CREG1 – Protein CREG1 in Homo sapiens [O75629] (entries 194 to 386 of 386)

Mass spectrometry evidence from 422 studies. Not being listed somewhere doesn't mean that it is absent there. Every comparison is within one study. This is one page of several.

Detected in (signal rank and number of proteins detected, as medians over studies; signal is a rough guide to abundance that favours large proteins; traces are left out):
- iPSC-derived myoblasts | rank 3300 of 5700 (1 study)
- colorectal tumor | rank 4000 of 8000 (2 studies, 3900 to 4100)
- HepG2 cells | rank 4000 of 7900 (6 studies, 1200 to 5300)
- ovarian tumor | rank 3900 of 7700 (2 studies, 3400 to 4400)
- CD34+ hematopoietic stem/progenitor cells | rank 3800 of 7000 (1 study)
- BT-20 cells | rank 3500 of 6000 (2 studies, 2000 to 5000)
- BT-474 cells | rank 4000 of 8000 (2 studies, 2300 to 5800)
- MDA-MB-468 cells | rank 3300 of 5400 (4 studies, 1600 to 6200)
- A549-ACE2 cells (Homo sapiens with Severe acute respiratory syndrome coronavirus 2) | rank 3400 of 5700 (1 study)
- enteroids | rank 3600 of 6300 (1 study)
- Huh7 cells | rank 4200 of 8200 (3 studies, 1700 to 5000)
- Kasumi-1 cells | rank 3600 of 5900 (1 study)
- thoracic aorta | rank 3800 of 6800 (1 study)
- PNT1A cells | rank 3400 of 5300 (1 study)
- cultured cancer cells | rank 4200 of 8300 (1 study)
- kidney cortex | rank 3700 of 6200 (1 study)
- iPSC-derived retinal pigment epithelium | rank 4000 of 7600 (1 study)
- PANC-1 cells | rank 4100 of 7800 (1 study)
- SW1463 cells | rank 4300 of 8600 (1 study)
- U1 cells (Homo sapiens with Human immunodeficiency virus 1) | rank 3800 of 6400 (1 study)
- pancreatic stroma | rank 3500 of 5300 (1 study)
- cancer cell lines | rank 4100 of 7300 (1 study)
- JeKo-1 cells | rank 3600 of 5500 (1 study)
- colon organoids | rank 4200 of 7400 (1 study)
- RS4;11 cells | rank 3700 of 5800 (1 study)
- iPSC-derived neurons | rank 4200 of 7500 (2 studies, 4200 to 4300)
- KYSE-270 cells | rank 4500 of 8300 (1 study)
- Caco-2 cells | rank 4200 of 7400 (1 study)
- jejunal enterocytes | rank 3900 of 6200 (1 study)
- Caco-2 cells (Homo sapiens with Severe acute respiratory syndrome coronavirus 2) | rank 4300 of 7400 (1 study)
- NCI-H1975 cells | rank 4400 of 7900 (1 study)
- fibroblasts | rank 4400 of 7600 (1 study)
- T24 cells | rank 3900 of 6100 (2 studies, 1100 to 6800)
- iPSC-derived cardiomyocytes | rank 4100 of 6500 (3 studies, 1900 to 4300)
- astrocytes | rank 3800 of 5600 (1 study)
- RKO cells | rank 4000 of 5900 (1 study)
- GAMG cells | rank 4200 of 6600 (1 study)
- mesenchymal stem cells | rank 4500 of 7500 (1 study)
- SK-MEL-2 cells | rank 4700 of 8000 (1 study)
- OECM-1 cells | rank 4300 of 6700 (1 study)
- T-REx-293 cells | rank 4400 of 7100 (2 studies, 3000 to 5900)
- MOLM-13 cells | rank 4600 of 7600 (2 studies, 3000 to 6300)
- pericytes (Homo sapiens with Severe acute respiratory syndrome coronavirus 2) | rank 4300 of 6500 (1 study)
- RC-K8 cells | rank 4800 of 7800 (1 study)
- aortic endothelial cells | rank 5000 of 8600 (1 study)
- lymphoma cell lines | rank 5200 of 9100 (1 study)
- A549-hACE2 cells | rank 4500 of 6700 (1 study)
- cardiac endothelial cells | rank 5100 of 8400 (1 study)
- pericytes (Homo sapiens with Human immunodeficiency virus 1 with Severe acute respiratory syndrome coronavirus 2) | rank 4500 of 6500 (1 study)
- endothelial colony forming cells | rank 5100 of 8300 (1 study)
- MFM223 and MDA-MB-231 cells | rank 4700 of 6900 (1 study)
- A549-hACE2 cells (Homo sapiens with Severe acute respiratory syndrome coronavirus 2) | rank 4600 of 6700 (1 study)
- pancreatic tumor | rank 5000 of 7600 (1 study)
- retinal pigment epithelium | rank 4800 of 7100 (1 study)
- embryoid bodies | rank 5400 of 9000 (1 study)
- blood outgrowth endothelial cells | rank 5300 of 8300 (1 study)
- HEK293 Flp-In cells | rank 5300 of 8400 (1 study)
- LS1034 cells | rank 5200 of 7900 (1 study)
- kidney endothelial cells | rank 5400 of 8500 (1 study)
- liver endothelial cells | rank 5400 of 8400 (1 study)
- lung endothelial cells | rank 5400 of 8500 (1 study)
- induced neurons | rank 5200 of 7600 (1 study)
- HUVEC | rank 5500 of 8500 (1 study)
- MIA PaCa-2 cells | rank 5600 of 8600 (1 study)
- embryonic stem cells | rank 5700 of 9000 (1 study)
- head and neck squamous cell carcinoma tumor | rank 5900 of 9200 (1 study)
- TT cells | rank 5500 of 8100 (1 study)
- medulloblastoma | rank 5600 of 8200 (1 study)
- medulloblastoma tumor | rank 5700 of 8300 (1 study)
- HaCaT cells | rank 5700 of 8400 (1 study)
- U2OS cells | rank 5900 of 8700 (3 studies, 3000 to 6100)
- foreskin fibroblasts | rank 6000 of 9000 (1 study)

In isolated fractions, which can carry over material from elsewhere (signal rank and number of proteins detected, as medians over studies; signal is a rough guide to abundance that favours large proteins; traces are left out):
- A549 cells, late endosomes (Homo sapiens with Influenza A virus) | rank 220 of 7200 (1 study)
- Caco-2 cells, culture medium | rank 240 of 2000 (1 study)
- A549 cells, early endosomes (Homo sapiens with Influenza A virus) | rank 550 of 7400 (1 study)
- PANC-1 cells, culture medium | rank 240 of 1200 (1 study)
- HEK293T cells, lysosomes | rank 430 of 2700 (1 study)
- HEK293 cells, mitochondria | rank 540 of 2800 (4 studies, 340 to 900)
- MDA-MB-231 cells, culture medium | rank 640 of 2700 (1 study)
- LS1034 cells, culture medium | rank 970 of 5700 (1 study)
- K562 cells, lysosomes | rank 810 of 3700 (1 study)
- U2OS cells, mitochondrial membranes | rank 900 of 3600 (1 study)
- HNSCC cell lines, culture medium | rank 830 of 3000 (1 study)
- pancreatic ductal adenocarcinoma cells, secretome | rank 850 of 3100 (1 study)
- colorectal cancer organoids, culture medium | rank 1100 of 3700 (1 study)
- engineered vascular tissue, soluble extract | rank 1700 of 8100 (1 study)
- HCT116 cells, nucleus | rank 1300 of 4700 (1 study)

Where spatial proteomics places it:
- lysosome (UniProt gives secreted) | Flp-In 293 cells, HEK293 cells
- lysosome | SGBS adipocytes, SGBS preadipocytes

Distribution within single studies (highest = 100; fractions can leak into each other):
- liver cancer cell lines 100, haematopoietic and lymphoid cancer cell lines 93, upper aerodigestive tract cancer cell lines 82, esophagus cancer cell lines 74, down to pleura cancer cell lines 27
- PL-21 cells 100, U-937 cells 52, HL-60 cells 47, MM1 cells 45, down to KG-1a cells 5
- SU.86.86 cells 100, KYSE-270 cells 58, TT cells 25, COR-L24 cells 8
- CAL-33 cells 100, Jurkat cells 75, HEK293T cells 59, SK-N-AS cells 48
- stromal vascular fraction 100, white adipose tissue 48, adipocytes 14
- HuH-1 cells 100, HuH-6 cells 46, PLC/PRF/5 cells 30, SNU-182 cells 18, down to HLE cells 5
- K562 cells 100, A431 cells 80, LPS141 cells 38, NCI-H2030 cells 35, down to SK-MEL-147 cells 10
- HuH-1 cells 100, Huh-6 cells 46, PLC/PRF/5 cells 30, SNU-182 cells 18, down to PH5CM-LTb1 cells 4
- NCI-H1437 cells culture medium 100, NCI-H1975 cells culture medium 2, NCI-H23 cells culture medium 2
- fractions of MDA-MB-231 cells: large extracellular vesicles 100, blebbisomes 16, small extracellular vesicles 5

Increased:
- human 22Rv1 prostate cancer cells; long-term zinc treatment vs untreated: 1.5x (n=3)
- human 22Rv1 prostate cancer cells vs human RWPE-1 benign prostate epithelial cells; 22Rv1 prostate cancer cells vs benign RWPE-1 cells, both in MEM: 1.7x (n=3)
- human A549-ACE2 cells; DZNep vs vehicle, SARS-CoV infected: 1.6x (n=4)
- human ASC/TERT1 adipose-derived mesenchymal stem cells carrying an empty vector; osteogenic induction for 14 days vs growth medium (day 0), mock control cells: 3.1x (n=3)
- human ASC/TERT1 adipose-derived mesenchymal stem cells carrying a control shRNA vector; osteogenic induction for 14 days vs growth medium (day 0), control shRNA cells: 2x (n=3)
- primary human intrahepatic cholangiocytes grown in culture; 3 µM Compound X (18 h) vs DMSO vehicle: 2x (n=3)
- cultured human cancer cells carrying mutant p53 R273H; p53 and p62 double knockdown vs control shRNA: 2.6x (n=2)
- embryoid bodies differentiated from human HS980 embryonic stem cells vs human HS980 embryonic stem cells; embryoid body differentiation vs undifferentiated stem cells: 1.5x (n=3)
- human HCC827 lung adenocarcinoma cells; gefitinib-resistant HCC827/GR vs parental HCC827: 1.9x (n=3)
- human HEK293 cells; alternative oxidase expression vs none, in COX4I1/COX4I2 knockout cells: 2.3x (n=3, technical repeats)
- human HEK293 cells; alternative oxidase expression vs none, in COX6B1 knockout cells: 2.8x (n=3, technical repeats)
- human HEK293 cells; AOX expression in COX6B1 knockout vs COX6B1 knockout: 2.3x (n=3)
- human HEK293T cells; chronic heat stress 39 °C for 4 days vs 37 °C, wild type: 1.5x (n=3)
- human HEK293T cells; chronic heat stress 39 °C for 4 days vs 37 °C, Hsp90α knockout: 2.1x (n=3)
- CD34-positive hematopoietic stem cells from mobilized peripheral blood of healthy donors, expanded in vitro; 14 days on 2D polystyrene vs day 0: 2.4x (n=4)
- CD34-positive hematopoietic stem cells from mobilized peripheral blood of healthy donors, expanded in vitro; 14 days on 3D PDMS scaffolds vs day 0: 2.9x (n=4)
- human HT29 colorectal cancer cells; PHD2 and GSTP1 double knockout vs control: 2.7x (n=3)
- induced hepatocytes differentiated from human iPSCs in culture vs human induced pluripotent stem cells; induced hepatocytes vs iPSCs, both control: 2.2x (n=5)
- human K029A melanoma cells; chronic BRAF-inhibitor resistant vs parental, both DMSO-treated: 1.5x (n=3)
- human K029A melanoma cells; pitavastatin plus GGPP vs pitavastatin alone, in BRAF-inhibitor resistant cells: 1.4x (n=3)
- human K562 leukemia cells; CDS2 knockout vs control sgRNA: 3.1x (n=4)
- lysosomes isolated by Lyso-IP from human K562 CRISPRi cells (total lysosomal extract); MYLIP knockdown vs non-targeting control: 1.7x (n=3)
- RIPA-soluble protein fraction of human liver tissue; severe alcohol-related hepatitis vs healthy liver: 2.1x (n=11)
- RIPA-soluble protein fraction of human liver tissue; severe alcohol-related hepatitis vs alcohol-related cirrhosis: 2.2x (n=12)
- human LM3 hepatocellular carcinoma cells; MALAT1 knockdown vs negative control: quantified only in MALAT1 knockdown (n=3)
- human LNCaP prostate cancer cells vs human RWPE-1 benign prostate epithelial cells; LNCaP prostate cancer cells vs benign RWPE-1 cells, both in MEM: 2.4x (n=3)
- human LNCaP cells grown in charcoal-stripped serum medium; 10 nM R1881 vs ethanol vehicle: 2.3x (n=3)
- human PANC-1 pancreatic cancer cells; RMC-7977 (168 h) vs DMSO: 3x (n=3)
- human pancreatic ductal adenocarcinoma cells; sotorasib (3 days) vs DMSO: 2.7x (n=3)
- human PC-3 prostate cancer cells; long-term zinc treatment vs untreated: 3.6x (n=3)
- human PSN1 pancreatic cancer cells; JNJ-64619178 plus indisulam (96 h) vs DMSO: 1.7x (n=8)
- human SEM B-cell acute lymphoblastic leukemia cells carrying an auxin-inducible degron on CTCF; CTCF degradation by IAA (48 h) vs untreated: 1.4x (n=3)
- human SH-SY5Y neuroblastoma cells; differentiated vs undifferentiated, wild type: quantified only in Diff WT (n=3)
- human SH-SY5Y neuroblastoma cells; FT671 vs DMSO, undifferentiated: 2.1x (n=3)
- skin tape strips from adults with moderate-to-severe atopic dermatitis, abrocitinib arm; abrocitinib 4 weeks vs before treatment, lesional skin: 2.8x (n=11)
- human THP-1 cells; Semliki Forest virus infection vs mock: 2.1x (n=4)
- PMA-differentiated human THP-1 macrophages vs human THP-1 cells; PMA-differentiated M0 macrophages vs undifferentiated THP-1 monocytes: 2.2x (n=3)
- human naive pluripotent stem cells differentiated in 2D culture toward trophectoderm; 2% DMSO vs N2B27 medium without DMSO: 2x
- culture supernatant of human U937 cells; IDN-6556 added to TNF plus Smac mimetic (3 h): quantified only in necroptosis 3h (n=4)
- primary human umbilical vein endothelial cells (HUVEC); 1 mM glyoxal (48 h) vs untreated: 1.5x (n=4)

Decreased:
- human A549 cells; influenza A virus infection (18 h) vs mock: 1.8x (n=3)
- human acute myeloid leukemia cells sorted by cell-cycle state; quiescent (G0) vs cycling (G1): 1.7x (n=3)
- human acute myeloid leukaemia cells; TGS1 knockdown vs control shRNA: 1.6x (n=3)
- brain microvessels isolated from post-mortem human cortex; development group (neonates and infants) vs children and adults: 12x (n=10)
- human CRL-1620 brain cancer cells; Plasmax vs DMEM culture medium: 3.3x (n=3)
- human DLD-1 colorectal cancer cells; WEHI-092 (10 µM, 6 h) vs DMSO: 1.7x (n=5)
- human DLD-1 colorectal adenocarcinoma cells; WEHI-092 (6 h) vs DMSO: 1.7x (n=5)
- human HEK293 cells; cycloheximide (100 µg/ml, 24 h) vs DMSO: 1.3x (n=3)
- human HEK293 cells; CC-885 (1 µM, 24 h) vs DMSO: 1.3x (n=3)
- human HEK293 cells; COX6B1 knockout vs wild type: 1.6x (n=3)
- lysosomes purified from human HEK293T cells; LYSET knockout vs wild type: 12x (n=3)
- human HepG2 hepatoma cells; acetaminophen plus interleukin-6 vs interleukin-6 alone: 2.2x (n=3)
- human HepG2 hepatoma cells; acetaminophen vs DMSO vehicle: 1.9x (n=3)
- human HMC3 microglial cells; Torin2 (24 h) vs DMSO: 3.5x (n=3)
- H9 human embryonic stem cells differentiating into induced neurons by NGN2 induction; day 8 vs day 0 of neuronal differentiation: 1.4x (n=2)
- H9 human embryonic stem cells differentiating into induced neurons by NGN2 induction; day 10 vs day 0 of neuronal differentiation: 1.3x (n=2)
- H9 human embryonic stem cells differentiating into induced neurons by NGN2 induction; day 12 vs day 0 of neuronal differentiation: 1.8x (n=2)
- human iPSC-derived cells carrying doxycycline-inducible NGN2, cultured feeder-free; day 7 of neuronal induction vs undifferentiated iPSCs: 1.9x (n=3)
- human iPSC-derived cells carrying doxycycline-inducible NGN2, cultured feeder-free; day 14 of neuronal induction vs undifferentiated iPSCs: 1.8x (n=3)
- human induced pluripotent stem cells 201B7 vs human dermal fibroblasts HDF1388 in culture; iPSC 201B7 vs parental dermal fibroblasts: 10x (n=3)
- intestinal biopsies (ileum or colon) from newly diagnosed, treatment-naive patients and healthy controls; Crohn's disease vs healthy control: 1.7x (n=67)
- human iPSC-derived cardiomyocytes; day 60 vs day 5 of maturation, wild type: 2.2x (n=3)
- human iPSC-derived (KOLF2.1J) neurons differentiated for 21 days; HSV-1 (MOI 0.1, 5 days) vs mock infection: 1.7x (n=3)
- human iPSC-derived (KOLF2.1J) neurons differentiated for 21 days; HSV-1 (MOI 1, 5 days) vs mock infection: 2.7x (n=3)
- human jejunal enteroids derived from adult stem cells; apical-out suspension culture vs Matrigel culture, both in differentiation medium for 6 days: 7x (n=4)
- human K562 cells with SNORD98 gene inactivated; PMA vs untreated, in SNORD98-inactivated cells: 1.7x (n=4)
- lysosomes isolated by Lyso-IP from human K562 CRISPRi cells (total lysosomal extract); ATP6V1E1 knockdown vs non-targeting control: 2.3x (n=3)
- human imatinib-resistant ImR K562 cells transduced with shRNA; LIN28A shRNA knockdown vs scrambled shRNA: 1.6x (n=3)
- human MCF10A cells; TGF-β1 (10 days) vs untreated: 1.5x (n=2)
- human MCF7 breast cancer cells; tamoxifen-resistant (TAMR) vs parental, both serum-starved and unstimulated: 1.8x (n=3)
- human MKL-1 Merkel cell carcinoma cells; TA shRNA knockdown vs wild type (10 days): 2x (n=3)
- human induced pluripotent stem cell-derived retinal pigment epithelium monolayers; 12 h after enzymatic dissociation vs undissociated monolayer: 1.5x (n=3)
- human induced pluripotent stem cell-derived retinal pigment epithelium monolayers; 48 h after enzymatic dissociation vs undissociated monolayer: 1.9x (n=3)
- human RWPE-1 benign prostate epithelial cells; KSFM vs MEM culture medium in RWPE-1 cells: 1.5x (n=3)
- in vitro differentiated human SGBS adipocytes; 10 µM TBBPS vs DMSO (4 days): 2.2x (n=4)
- in vitro differentiated human SGBS adipocytes; rosiglitazone vs DMSO (8 days): 2.2x (n=3)
- in vitro differentiated human SGBS adipocytes; 10 µM TCBPS vs DMSO (8 days): 1.8x (n=4)
- sonicate fluid from arthroplasty components removed at revision surgery from people; periprosthetic joint infection vs non-infectious arthroplasty failure: 1.6x (n=24)
- human SW1222 colorectal cancer cells; hypoxia vs normoxia, both at pH 7.4: 1.8x (n=3)
- human U-2 OS osteosarcoma cells; CPSF6 knockdown vs non-silencing control, both at 37 °C: 2x (n=4)
- human U-2 OS osteosarcoma cells; CPSF6 knockdown vs non-silencing control, both at 39 °C: 2x (n=4)
- human U-2 OS osteosarcoma cells; 32 °C vs 37 °C in non-silencing control cells: 2x (n=4)

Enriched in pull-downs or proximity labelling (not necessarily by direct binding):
- human 293T cells; organic solvent extraction of cross-linked nucleic acid-protein complexes vs total cell lysate: quantified only in Organic solvent (n=3)
- lysosome immunoprecipitations from human 293T cells expressing tagged TMEM192; TMEM192-3xHA vs TMEM192-2xFLAG IP, in parental cells: quantified only in PAR HA LysoIP (n=4)
- lysosome immunoprecipitations from human 293T cells expressing tagged TMEM192; TMEM192-3xHA vs TMEM192-2xFLAG IP, in TECPR2 mutant cells: quantified only in MUT HA LysoIP (n=4)
- cell surface of human 293T cells; biotinylated glycoproteins vs non-biotinylated background, TECPR2 mutant cells: quantified only in MUT surface (n=4)

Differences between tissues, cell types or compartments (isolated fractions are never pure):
- Homo sapiens A549 cells; late vs early endosomes, infected without amphotericin B: 3.9x higher (n=3)
- Homo sapiens; primary adipocytes vs stromal vascular fraction: 7x lower (n=7)
- Homo sapiens; liver sinusoidal endothelial cells vs hepatocytes: 3.1x lower (n=3)
- Homo sapiens; ductal organoids vs exocrine tissue: quantified only in Ductal organoids (n=2)
- Homo sapiens; SCC-25 cells vs HSC-6 cells: 4.9x lower (n=3)
- Homo sapiens; skull vs vertebra: 2.1x lower (n=15)
- Homo sapiens; fibroblast-like synoviocytes vs mesenchymal stromal cells: 3.3x higher (n=5)
- Homo sapiens; whole adipose tissue vs stromal vascular fraction: 2x lower (n=7)